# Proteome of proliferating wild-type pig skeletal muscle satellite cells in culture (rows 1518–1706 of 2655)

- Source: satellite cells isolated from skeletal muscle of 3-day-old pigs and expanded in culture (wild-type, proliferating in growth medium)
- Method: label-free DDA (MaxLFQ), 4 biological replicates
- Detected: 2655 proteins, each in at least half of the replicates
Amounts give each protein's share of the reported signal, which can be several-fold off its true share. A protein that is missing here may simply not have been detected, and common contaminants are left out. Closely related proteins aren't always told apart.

1518. XP_005659821.1 (protein FAM98B): 79 ppm
1519. XP_020918584.1 (pleckstrin homology-like domain family B member 1 isoform X1): 79 ppm
1520. XP_020924607.1 (guanine nucleotide-binding protein-like 3 isoform X5): 79 ppm
1521. NP_001153565.1 (protein arginine N-methyltransferase 5): 79 ppm
1522. XP_020945699.1 (methylosome protein 50 isoform X2): 79 ppm
1523. XP_003356657.1 (protein CutA isoform X2): 79 ppm
1524. XP_003130816.5 (phosphoribosyltransferase domain-containing protein 1 isoform X1): 78 ppm
1525. XP_003122486.1 (NADH dehydrogenase [ubiquinone] flavoprotein 1, mitochondrial): 78 ppm
1526. NP_001230148.1 (protein Niban 1): 78 ppm
1527. XP_005653457.2 (rho-associated protein kinase 1): 78 ppm, seen in 3 of 4
1528. XP_001928729.1 (malectin): 78 ppm
1529. XP_003133941.2 (nuclear pore complex protein Nup155): 78 ppm
1530. XP_013851951.1 (NADH dehydrogenase [ubiquinone] 1 beta subcomplex subunit 9): 78 ppm
1531. XP_020928617.1 (CAP-Gly domain-containing linker protein 1 isoform X1): 78 ppm
1532. XP_005656602.1 (H/ACA ribonucleoprotein complex subunit 1): 78 ppm
1533. XP_020958253.1 (pseudouridylate synthase 7 homolog isoform X2): 78 ppm
1534. XP_020925823.1 (choline-phosphate cytidylyltransferase A isoform X3): 78 ppm
1535. XP_003133809.1 (COP9 signalosome complex subunit 8): 78 ppm
1536. GPX1 (Glutathione peroxidase 1): 77 ppm
1537. XP_005663384.1 (dolichol-phosphate mannosyltransferase subunit 3): 77 ppm
1538. XP_005652655.1 (COP9 signalosome complex subunit 7a): 77 ppm
1539. XP_003353752.1 (WD repeat-containing protein 5): 77 ppm
1540. XP_003132297.1 (WD repeat-containing protein 82): 77 ppm
1541. XP_020942062.1 (vitamin K epoxide reductase complex subunit 1 isoform X2): 77 ppm, seen in 2 of 4
1542. XP_005662358.1 (fumarylacetoacetate hydrolase domain-containing protein 2): 77 ppm
1543. XP_013838769.1 (AP-3 complex subunit mu-1 isoform X1): 77 ppm
1544. XP_020936462.1 (cullin-4B isoform X2): 77 ppm
1545. XP_020935622.1 (tRNA (guanine(26)-N(2))-dimethyltransferase isoform X1): 77 ppm
1546. XP_020957341.1 (protein transport protein Sec24B isoform X4): 77 ppm
1547. XP_020941837.1 (pyridoxal-dependent decarboxylase domain-containing protein 1): 77 ppm
1548. BID (BH3-interacting domain death agonist): 77 ppm
1549. XP_020934206.1 (anillin isoform X4): 77 ppm
1550. XP_020933273.1 (pre-mRNA-processing factor 6 isoform X2): 76 ppm
1551. XP_020930866.1 (tensin-1): 76 ppm
1552. XP_005665209.1 (YTH domain-containing family protein 2): 76 ppm
1553. XP_003134131.1 (nudC domain-containing protein 2): 76 ppm, seen in 3 of 4
1554. XP_003134928.3 (nudC domain-containing protein 3 isoform X2): 76 ppm
1555. XP_020932070.1 (lanC-like protein 1 isoform X2): 76 ppm
1556. XP_020951725.1 (microtubule cross-linking factor 1): 76 ppm, seen in 3 of 4
1557. XP_020946400.1 (putative helicase MOV-10 isoform X2): 76 ppm
1558. XP_001929274.1 (differentially expressed in FDCP 6 homolog): 76 ppm, seen in 2 of 4
1559. XP_003130317.3 (laminin subunit beta-1): 76 ppm
1560. XP_013851147.1 (vasorin isoform X2): 76 ppm
1561. XP_020947054.1 (nuclear pore complex protein Nup50 isoform X1): 76 ppm
1562. XP_020925065.1 (acyl-CoA dehydrogenase family member 9, mitochondrial isoform X2): 76 ppm
1563. XP_020948039.1 (cation-dependent mannose-6-phosphate receptor): 76 ppm
1564. XP_013853501.1 (inhibitor of nuclear factor kappa-B kinase-interacting protein isoform X1): 76 ppm
1565. LAMTOR5 (Ragulator complex protein LAMTOR5): 76 ppm, seen in 3 of 4
1566. NP_999167.1 (integrin beta-3 precursor): 75 ppm
1567. XP_020939482.1 (histone-arginine methyltransferase CARM1 isoform X3): 75 ppm
1568. XP_003130105.4 (signal recognition particle receptor subunit alpha isoform X2): 75 ppm
1569. XP_020946302.1 (paired mesoderm homeobox protein 1 isoform X2): 75 ppm
1570. NP_001172098.1 (secretory carrier-associated membrane protein 3): 75 ppm
1571. HK2 (Hexokinase-2): 75 ppm
1572. XP_003131621.3 (acyl-CoA synthetase family member 2, mitochondrial isoform X1): 75 ppm
1573. XP_005657028.3 (E3 ubiquitin/ISG15 ligase TRIM25): 75 ppm
1574. XP_020954737.1 (neuroplastin isoform X1): 75 ppm
1575. XP_020920824.1 (high affinity cationic amino acid transporter 1 isoform X1): 75 ppm
1576. XP_020922135.1 (nuclear protein localization protein 4 homolog): 75 ppm
1577. ATP6V1A (V-type proton ATPase catalytic subunit A): 75 ppm
1578. XP_003129639.1 (ragulator complex protein LAMTOR1): 75 ppm
1579. XP_020926442.1 (1,4-alpha-glucan-branching enzyme): 75 ppm
1580. XP_003129361.1 (methionine aminopeptidase 1): 75 ppm
1581. XP_005656340.1 (reticulocalbin-2 isoform X2): 75 ppm
1582. NP_001231479.1 (dual specificity mitogen-activated protein kinase kinase 2): 75 ppm
1583. XP_020918477.1 (neural cell adhesion molecule 1 isoform X26): 75 ppm
1584. XP_003354792.1 (vitamin K-dependent gamma-carboxylase): 75 ppm
1585. XP_013839259.1 (nucleolysin TIAR isoform X5): 75 ppm
1586. XP_020931290.1 (GRB10-interacting GYF protein 2 isoform X2): 75 ppm
1587. XP_020946209.1 (collagen alpha-1(XIV) chain isoform X4): 74 ppm
1588. NP_001230502.1 (protein FAM162A): 74 ppm
1589. XP_020939856.1 (AP-3 complex subunit delta-1 isoform X2): 74 ppm
1590. XP_003126608.2 (NADH dehydrogenase [ubiquinone] 1 alpha subcomplex subunit 9, mitochondrial): 74 ppm
1591. XP_020957600.1 (rho-related GTP-binding protein RhoG isoform X1): 74 ppm
1592. XP_020925227.1 (dynamin-1 isoform X10): 74 ppm
1593. XP_020924482.1 (GTPase-activating protein and VPS9 domain-containing protein 1 isoform X14): 74 ppm
1594. XP_020932592.1 (programmed cell death protein 6 isoform X1): 74 ppm
1595. XP_020951270.1 (zinc finger protein 593): 74 ppm, seen in 2 of 4
1596. XP_005656236.1 (kinesin-like protein KIF2C isoform X2): 74 ppm, seen in 3 of 4
1597. XP_003360013.1 (RNA-binding protein 39 isoform X4): 74 ppm
1598. XP_020940174.1 (ras GTPase-activating protein 1 isoform X2): 74 ppm
1599. XP_005660149.1 (PC4 and SFRS1-interacting protein isoform X1): 74 ppm
1600. NP_001231936.1 (eIF5-mimic protein 1): 74 ppm
1601. XP_020950428.1 (nuclear pore glycoprotein p62): 74 ppm
1602. NP_001231011.1 (enoyl-[acyl-carrier-protein] reductase, mitochondrial): 74 ppm
1603. XP_003121650.1 (signal recognition particle 14 kDa protein): 74 ppm
1604. XP_020943059.1 (nucleolysin TIA-1 isoform X3): 74 ppm
1605. XP_020929947.1 (interferon regulatory factor 2-binding protein 2 isoform X2): 73 ppm
1606. XP_013834206.2 (ubiquitin-like modifier-activating enzyme 6 isoform X2): 73 ppm
1607. XP_020936361.1 (SH3 domain-binding glutamic acid-rich-like protein isoform X2): 73 ppm
1608. XP_020922637.1 (vacuolar protein-sorting-associated protein 25): 73 ppm
1609. XP_003358453.3 (phosphatidylinositide phosphatase SAC1 isoform X1): 73 ppm
1610. NP_001137175.1 (copine-1): 73 ppm
1611. XP_003129222.2 (SWI/SNF-related matrix-associated actin-dependent regulator of chromatin subfamily A member 5): 73 ppm
1612. NAMPT (Nicotinamide phosphoribosyltransferase): 73 ppm
1613. XP_020922627.1 (alanyl-tRNA editing protein Aarsd1): 73 ppm
1614. XP_003124496.1 (coiled-coil-helix-coiled-coil-helix domain-containing protein 2): 73 ppm
1615. NP_001231470.1 (mannose-1-phosphate guanyltransferase beta): 73 ppm
1616. XP_005664792.3 (aldehyde dehydrogenase family 16 member A1 isoform X10): 73 ppm
1617. XP_020945990.1 (kynurenine--oxoglutarate transaminase 3 isoform X4): 73 ppm
1618. NP_001230486.1 (D-dopachrome decarboxylase): 73 ppm
1619. NP_001295175.1 (ATP-binding cassette, sub-family B (MDR/TAP), member 1): 73 ppm
1620. NP_001172068.1 (sialic acid synthase): 73 ppm
1621. XP_003132593.1 (actin-like protein 6A isoform X1): 73 ppm
1622. XP_003127317.2 (ER lumen protein-retaining receptor 1): 72 ppm
1623. XP_020930056.1 (tubulin-specific chaperone E isoform X2): 72 ppm
1624. XP_020930229.1 (rab GTPase-activating protein 1 isoform X1): 72 ppm
1625. XP_020942022.1 (protein NipSnap homolog 2): 72 ppm
1626. XP_020956717.1 (condensin complex subunit 3): 72 ppm
1627. NP_001231402.1 (cation-independent mannose-6-phosphate receptor precursor): 72 ppm
1628. XP_020932615.1 (sorting nexin-18 isoform X1): 72 ppm
1629. XP_020934259.1 (single-stranded DNA-binding protein, mitochondrial isoform X3): 72 ppm
1630. OXSR1 (Serine/threonine-protein kinase OSR1): 72 ppm
1631. XP_003123564.1 (peptidyl-prolyl cis-trans isomerase FKBP8 isoform X1): 72 ppm
1632. XP_003123807.1 (protein kish-A): 72 ppm, seen in 3 of 4
1633. XP_020951752.1 (band 4.1-like protein 3 isoform X8): 72 ppm
1634. XP_020924297.1 (LIM domain-containing protein 1): 71 ppm
1635. NP_001231489.1 (vesicle-fusing ATPase): 71 ppm
1636. MMP14 (Matrix metalloproteinase-14): 71 ppm
1637. NP_001302677.1 (mitochondrial import receptor subunit TOM40 homolog): 71 ppm
1638. XP_003122553.1 (splicing factor 3B subunit 2 isoform X2): 71 ppm
1639. XP_020923403.1 (nuclear pore complex protein Nup88 isoform X2): 71 ppm
1640. NP_001177118.1 (tricarboxylate transport protein, mitochondrial): 71 ppm
1641. SELENOF (Selenoprotein F): 71 ppm
1642. XP_020932929.1 (protein transport protein Sec23B isoform X1): 71 ppm
1643. XP_003135533.2 (host cell factor 1): 71 ppm
1644. XP_020951215.1 (serine/arginine repetitive matrix protein 1 isoform X1): 71 ppm, seen in 3 of 4
1645. XP_020934921.1 (ATP-binding cassette sub-family F member 2 isoform X1): 71 ppm
1646. ATP6V1H (V-type proton ATPase subunit H): 71 ppm
1647. NP_001129683.1 (zinc transporter 7): 71 ppm
1648. XP_020954224.1 (dystonin isoform X1): 71 ppm, seen in 3 of 4
1649. XP_020931181.1 (calcium-binding mitochondrial carrier protein Aralar1 isoform X4): 71 ppm
1650. NP_001098770.1 (COP9 signalosome complex subunit 5): 70 ppm
1651. XP_020922651.1 (2,3-cyclic-nucleotide 3-phosphodiesterase isoform X2): 70 ppm
1652. XP_005660579.1 (far upstream element-binding protein 3 isoform X6): 70 ppm
1653. XP_020956854.1 (OCIA domain-containing protein 1 isoform X1): 70 ppm, seen in 3 of 4
1654. PRKAG1 (5'-AMP-activated protein kinase subunit gamma-1): 70 ppm
1655. NP_001153085.1 (NAD(P)H dehydrogenase [quinone] 1): 70 ppm
1656. XP_020919247.1 (cullin-1): 70 ppm
1657. XP_020939683.1 (scaffold attachment factor B1 isoform X2): 70 ppm
1658. XP_020930409.1 (nucleoporin NUP53): 70 ppm
1659. ADSS2 (Adenylosuccinate synthetase isozyme 2): 70 ppm
1660. XP_020938706.1 (182 kDa tankyrase-1-binding protein-like): 70 ppm
1661. XP_001924843.2 (28S ribosomal protein S26, mitochondrial): 70 ppm
1662. MAN1A1 (Mannosyl-oligosaccharide 1,2-alpha-mannosidase IA): 69 ppm
1663. XP_020952417.1 (translation initiation factor eIF-2B subunit gamma isoform X2): 69 ppm
1664. XP_020922751.1 (coatomer subunit zeta-2): 69 ppm
1665. XP_020934889.1 (nuclear pore complex protein Nup205 isoform X3): 69 ppm
1666. NP_001231846.1 (C-Myc-binding protein): 69 ppm
1667. IRF3 (Interferon regulatory factor 3): 69 ppm
1668. XP_003128757.3 (nesprin-3): 69 ppm
1669. XP_003481574.1 (ADP-ribosylation factor GTPase-activating protein 3 isoform X1): 69 ppm
1670. NP_001121934.1 (ankycorbin): 69 ppm
1671. XP_020943331.1 (WD repeat-containing protein 43): 69 ppm
1672. XP_020943695.1 (bolA-like protein 2): 69 ppm, seen in 3 of 4
1673. NP_001297091.1 (negative elongation factor B): 69 ppm
1674. XP_020938856.1 (RNA cytidine acetyltransferase): 69 ppm
1675. XP_005671509.1 (structural maintenance of chromosomes protein 3): 69 ppm
1676. XP_003129923.1 (zinc finger protein ZPR1): 68 ppm
1677. XP_020948951.1 (NAD-dependent malic enzyme, mitochondrial): 68 ppm
1678. XP_020923120.1 (proteasome-associated protein ECM29 homolog isoform X2): 68 ppm
1679. XP_005671492.1 (STE20-like serine/threonine-protein kinase isoform X2): 68 ppm
1680. XP_003127050.1 (cytochrome b-c1 complex subunit Rieske, mitochondrial): 68 ppm
1681. XP_020945233.1 (peroxisomal biogenesis factor 19 isoform X2): 68 ppm
1682. XP_020945107.1 (TIP41-like protein isoform X4): 68 ppm
1683. NP_001302693.1 (TATA-binding protein-associated factor 2N): 68 ppm
1684. XP_003482611.2 (signal peptidase complex subunit 2): 68 ppm
1685. XP_020925933.1 (golgin subfamily B member 1): 68 ppm
1686. XP_005665577.1 (stromal membrane-associated protein 2 isoform X1): 68 ppm, seen in 2 of 4
1687. XP_020919403.1 (torsin-1A-interacting protein 1): 68 ppm
1688. XP_003132730.3 (ubiquitin-like-conjugating enzyme ATG3): 68 ppm
1689. NP_001231084.1 (lysosome membrane protein 2 precursor): 68 ppm
1690. NP_001009581.1 (Golgi resident protein GCP60): 67 ppm
1691. XP_020919799.1 (centrosomal protein of 170 kDa isoform X1): 67 ppm
1692. XP_020931973.1 (dnaJ homolog subfamily C member 10): 67 ppm
1693. XP_020922429.1 (ATP-dependent RNA helicase DDX42): 67 ppm
1694. CAMK2D (Calcium/calmodulin-dependent protein kinase type II subunit delta): 67 ppm
1695. XP_013837221.1 (twinfilin-2): 67 ppm
1696. XP_003125060.1 (SET and MYND domain-containing protein 5): 67 ppm
1697. XP_020947628.1 (nuclear pore complex protein Nup107 isoform X1): 67 ppm
1698. XP_020922559.1 (protein LSM12 homolog): 67 ppm
1699. NP_001138857.1 (dynein light chain Tctex-type 1): 67 ppm
1700. XP_020925778.1 (torsin-1B): 67 ppm, seen in 2 of 4
1701. NP_001170960.1 (zinc finger CCCH-type antiviral protein 1): 67 ppm
1702. XP_020931531.1 (arf-GAP domain and FG repeat-containing protein 1 isoform X12): 66 ppm
1703. XP_020949715.1 (core-binding factor subunit beta isoform X4): 66 ppm
1704. NP_001106914.1 (enoyl-CoA delta isomerase 2): 66 ppm
1705. XP_020922804.1 (integrin alpha-3): 66 ppm
1706. NP_001177142.1 (small nuclear ribonucleoprotein F): 66 ppm, seen in 2 of 4